**Proteome of wild-type Staphylococcus aureus NCTC 8325 grown at pH 7.4 [1-186 of 1495]**

Whole-cell protein extracts of wild-type Staphylococcus aureus strain NCTC 8325 grown at neutral pH 7.4 were measured by label-free mass spectrometry. These cells are the neutral-pH reference in a study of how the serine/threonine phosphatase Stp and its partner kinase PknB shape the bacterium's response to acid stress and antibiotic persistence.

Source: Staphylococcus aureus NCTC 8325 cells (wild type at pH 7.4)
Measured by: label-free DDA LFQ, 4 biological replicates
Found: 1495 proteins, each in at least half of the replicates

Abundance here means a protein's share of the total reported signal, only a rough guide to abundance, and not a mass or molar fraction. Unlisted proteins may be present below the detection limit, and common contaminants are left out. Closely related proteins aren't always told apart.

Rank	Gene name	Protein	Share (ppm)
1	tuf	Elongation factor Tu	73000
2	SAOUHSC_00795	Glyceraldehyde-3-phosphate dehydrogenase	44000
3	asp23	Alkaline shock protein 23	34000
4	adh	Alcohol dehydrogenase	33000
5	SAOUHSC_01819	Putative universal stress protein SAOUHSC_01819	21000
6	SAOUHSC_01855	UPF0478 protein SAOUHSC_01855	21000
7	SAOUHSC_01490	DNA-binding protein HU, putative	13000
8	fda	Fructose-bisphosphate aldolase class 1	9800
9	pflB	Formate acetyltransferase	9400
10	thrS	Threonine--tRNA ligase	9100
11	SAOUHSC_00536	Branched-chain-amino-acid aminotransferase	8900
12	pgk	Phosphoglycerate kinase	8500
13	rpsE	Small ribosomal subunit protein uS5	8200
14	ftnA	Bacterial non-heme ferritin	7900
15	SAOUHSC_02366	Fructose-1,6-bisphosphate aldolase	7800
16	SAOUHSC_00284	5-nucleotidase, lipoprotein e(P4) family	6800
17	SAOUHSC_01042	Dihydrolipoamide acetyltransferase component of pyruvate dehydrogenase complex	6800
18	SAOUHSC_02909	DHOdehase	6700
19	eno	Enolase	6500
20	SAOUHSC_01043	Dihydrolipoyl dehydrogenase	6200
21	clpL	ATP-dependent Clp protease ATP-binding subunit ClpL	5900
22	ftsZ	Cell division protein FtsZ	5800
23	SAOUHSC_01987	Glucosamine-6-phosphate isomerase	5800
24	mqo	Probable malate:quinone oxidoreductase	5700
25	fusA	Elongation factor G	5300
26	SAOUHSC_00086	Acetoin(diacetyl) reductase	5300
27	atpD	ATP synthase subunit beta	5100
28	SAOUHSC_00113	Aldehyde-alcohol dehydrogenase	5000
29	SAOUHSC_02849	Pyruvate oxidase, putative	5000
30	ackA	Acetate kinase	4800
31	pyk	Pyruvate kinase	4800
32	SAOUHSC_02145	Uncharacterized protein	4600
33	rpsC	Small ribosomal subunit protein uS3	4600
34	ldh2	L-lactate dehydrogenase 2	4500
35	SAOUHSC_01041	Pyruvate dehydrogenase complex, E1 component, pyruvate dehydrogenase beta subunit, putative	4400
36	serS	Serine--tRNA ligase	4300
37	tpiA	Triosephosphate isomerase	4300
38	qoxA	Probable quinol oxidase subunit 2	4300
39	rplE	Large ribosomal subunit protein uL5	4300
40	rplJ	Large ribosomal subunit protein uL10	4200
41	rplY	50S ribosomal protein L25	4000
42	atpA	ATP synthase subunit alpha	3900
43	tdcB	L-threonine dehydratase catabolic TdcB	3800
44	upp	Uracil phosphoribosyltransferase	3800
45	rpmC	Large ribosomal subunit protein uL29	3700
46	rpsD	Small ribosomal subunit protein uS4	3500
47	pdp	Pyrimidine-nucleoside phosphorylase	3400
48	SAOUHSC_00067	L-lactate permease	3300
49	pfkA	ATP-dependent 6-phosphofructokinase	3300
50	SAOUHSC_02381	Ferritin domain-containing protein	3200
51	SAOUHSC_02443	Alkaline shock response membrane anchor protein AmaP	3200
52	qoxB	Probable quinol oxidase subunit 1	3100
53	rocD	Ornithine aminotransferase	3000
54	glyQS	Glycine--tRNA ligase	3000
55	recA	Protein RecA	3000
56	rplD	Large ribosomal subunit protein uL4	2900
57	SAOUHSC_00835	Arsenate reductase	2900
58	rplM	Large ribosomal subunit protein uL13	2800
59	SAOUHSC_00717	DM13 domain-containing protein	2700
60	rplU	Large ribosomal subunit protein bL21	2600
61	mgrA	HTH-type transcriptional regulator MgrA	2600
62	gatA	Glutamyl-tRNA(Gln) amidotransferase subunit A	2600
63	ahpC	Alkyl hydroperoxide reductase C	2500
64	SAOUHSC_01493	30S ribosomal protein S1	2500
65	rot	HTH-type transcriptional regulator rot	2500
66	rpsH	Small ribosomal subunit protein uS8	2500
67	guaB	Inosine-5'-monophosphate dehydrogenase	2500
68	SAOUHSC_00675	Probable transcriptional regulatory protein SAOUHSC_00675	2500
69	SAOUHSC_01814	Usp domain-containing protein	2500
70	ldh1	L-lactate dehydrogenase 1	2400
71	rplA	Large ribosomal subunit protein uL1	2400
72	cspA	Cold shock protein CspA	2300
73	glpD	Aerobic glycerol-3-phosphate dehydrogenase	2300
74	ptsG	PTS system glucose-specific EIICBA component	2300
75	dnaK	Chaperone protein DnaK	2300
76	ald1	Alanine dehydrogenase 1	2300
77	acpP	Acyl carrier protein	2200
78	rplF	Large ribosomal subunit protein uL6	2200
79	sarA	Transcriptional regulator SarA	2200
80	rplK	Large ribosomal subunit protein uL11	2200
81	rpsB	Small ribosomal subunit protein uS2	2200
82	SAOUHSC_02363	Putative aldehyde dehydrogenase	2100
83	SAOUHSC_00488	Cysteine synthase	2100
84	pdhA	Pyruvate dehydrogenase E1 component subunit alpha	2100
85	rpsG	Small ribosomal subunit protein uS7	2100
86	floA	Flotillin-like protein FloA	2000
87	SAOUHSC_00356	PepSY domain-containing protein	2000
88	rplN	Large ribosomal subunit protein uL14	2000
89	rplO	Large ribosomal subunit protein uL15	2000
90	SAOUHSC_01415	VOC domain-containing protein	2000
91	rpoA	DNA-directed RNA polymerase subunit alpha	1900
92	rpsK	Small ribosomal subunit protein uS11	1900
93	SAOUHSC_00878	Type II NADH:quinone oxidoreductase	1900
94	infB	Translation initiation factor IF-2	1900
95	sarR	HTH-type transcriptional regulator SarR	1800
96	SAOUHSC_00634	ABC transporter, substrate-binding protein, putative	1800
97	SAOUHSC_02258	Nitroreductase domain-containing protein	1800
98	SAOUHSC_01801	Isocitrate dehydrogenase	1800
99	metK	S-adenosylmethionine synthase	1800
100	SAOUHSC_01199	3-oxoacyl-[acyl-carrier-protein] reductase	1800
101	fhs	Formate--tetrahydrofolate ligase	1800
102	SAOUHSC_01908	NERD domain-containing protein	1800
103	SAOUHSC_01287	Glutamine synthetase	1700
104	rho	Transcription termination factor Rho	1700
105	rplS	Large ribosomal subunit protein bL19	1700
106	SAOUHSC_01064	Pyruvate carboxylase	1700
107	SAOUHSC_00951	Putative phosphoesterase SAOUHSC_00951	1700
108	SAOUHSC_00074	Periplasmic binding protein, putative	1700
109	SAOUHSC_00501	NupC/NupG family nucleoside CNT transporter	1700
110	SAOUHSC_01884	Proline dehydrogenase	1700
111	tpx	Thiol peroxidase	1700
112	SAOUHSC_02820	ABC transporter domain-containing protein	1600
113	rplW	Large ribosomal subunit protein uL23	1600
114	atl	Bifunctional autolysin	1600
115	SAOUHSC_00963	Lipoate--protein ligase	1600
116	aldA	Putative aldehyde dehydrogenase AldA	1600
117	rpsQ	Small ribosomal subunit protein uS17	1600
118	clpX	ATP-dependent Clp protease ATP-binding subunit ClpX	1600
119	gatB	Aspartyl/glutamyl-tRNA(Asn/Gln) amidotransferase subunit B	1600
120	SAOUHSC_01027	DUF697 domain-containing protein	1600
121	lysS	Lysine--tRNA ligase	1500
122	SAOUHSC_00562	Phosphomethylpyrimidine kinase	1500
123	rplB	Large ribosomal subunit protein uL2	1500
124	prs	Ribose-phosphate pyrophosphokinase	1500
125	nusG	Transcription termination/antitermination protein NusG	1500
126	isaB	Immunodominant staphylococcal antigen B	1500
127	SAOUHSC_01337	Transketolase	1500
128	rpsM	Small ribosomal subunit protein uS13	1400
129	SAOUHSC_01028	Histidine-containing protein	1400
130	rplQ	Large ribosomal subunit protein bL17	1400
131	rplV	Large ribosomal subunit protein uL22	1400
132	SAOUHSC_00847	ABC transporter, ATP-binding protein, putative	1400
133	ychF	Ribosome-binding ATPase YchF	1400
134	SAOUHSC_02013	Uncharacterized protein SAOUHSC_02013	1400
135	SAOUHSC_01854	Maebl	1400
136	gpmA	2,3-bisphosphoglycerate-dependent phosphoglycerate mutase	1400
137	guaA	GMP synthase [glutamine-hydrolyzing]	1300
138	tarK	Teichoic acid ribitol-phosphate polymerase TarK	1300
139	SAOUHSC_00553	3-hexulose-6-phosphate synthase	1300
140	rpsS	Small ribosomal subunit protein uS19	1300
141	groEL	Chaperonin GroEL	1300
142	SAOUHSC_00906	Uncharacterized protein SAOUHSC_00906	1300
143	SAOUHSC_02654	Ferredoxin--NADP reductase	1300
144	pdxS	Pyridoxal 5'-phosphate synthase subunit PdxS	1200
145	clpP	ATP-dependent Clp protease proteolytic subunit	1200
146	SAOUHSC_00925	ABC transporter domain-containing protein	1200
147	gpsB	Cell cycle protein GpsB	1200
148	SAOUHSC_02274	ABC transporter, ATP-binding protein, putative	1200
149	uvrA	UvrABC system protein A	1200
150	SAOUHSC_02430	ABC transporter periplasmic binding protein, putative	1200
151	rplT	Large ribosomal subunit protein bL20	1200
152	rplC	Large ribosomal subunit protein uL3	1200
153	SAOUHSC_00923	ABC transmembrane type-1 domain-containing protein	1200
154	ddl	D-alanine--D-alanine ligase	1200
155	parC	DNA topoisomerase 4 subunit A	1200
156	tyrS	Tyrosine--tRNA ligase	1200
157	rpsL	Small ribosomal subunit protein uS12	1100
158	azo1	FMN-dependent NADPH-azoreductase	1100
159	asnS	Asparagine--tRNA ligase	1100
160	SAOUHSC_00926	Oligopeptide ABC transporter, ATP-binding protein, putative	1100
161	cdr	Coenzyme A disulfide reductase	1100
162	rocA	1-pyrroline-5-carboxylate dehydrogenase	1100
163	ppaC	Probable manganese-dependent inorganic pyrophosphatase	1100
164	SAOUHSC_01104	Succinate dehydrogenase, flavoprotein chain TC0881, putative	1100
165	SAOUHSC_02577	Putative 2-hydroxyacid dehydrogenase SAOUHSC_02577	1100
166	walR	Transcriptional regulatory protein WalR	1100
167	ftsA	Cell division protein FtsA	1100
168	rpmE2	Large ribosomal subunit protein bL31B	1100
169	spoVG	Putative septation protein SpoVG	1100
170	rpmD	Large ribosomal subunit protein uL30	1100
171	rpoB	DNA-directed RNA polymerase subunit beta	1100
172	tsf	Elongation factor Ts	1100
173	tig	Trigger factor	1100
174	rplP	Large ribosomal subunit protein uL16	1100
175	rplL	Large ribosomal subunit protein bL12	1100
176	murA	UDP-N-acetylglucosamine 1-carboxyvinyltransferase	1100
177	atpF	ATP synthase subunit b	1100
178	rpsF	Small ribosomal subunit protein bS6	1100
179	hemL2	Glutamate-1-semialdehyde 2,1-aminomutase 2	1100
180	rplR	Large ribosomal subunit protein uL18	1100
181	gpmI	2,3-bisphosphoglycerate-independent phosphoglycerate mutase	1000
182	SAOUHSC_00574	Phosphate acetyltransferase	1000
183	dltC	D-alanyl carrier protein	1000
184	SAOUHSC_01969	YtxH domain-containing protein	1000
185	femB	Aminoacyltransferase FemB	1000
186	cshA	DEAD-box ATP-dependent RNA helicase CshA	1000

The most abundant proteins are translation elongation factor Tu and glycolytic enzymes such as glyceraldehyde-3-phosphate dehydrogenase, aldolase, phosphoglycerate kinase and enolase, along with fermentation enzymes such as alcohol dehydrogenase, formate acetyltransferase and lactate dehydrogenase. Alkaline shock protein 23 and a universal stress protein also rank near the top, consistent with their known high expression in S. aureus.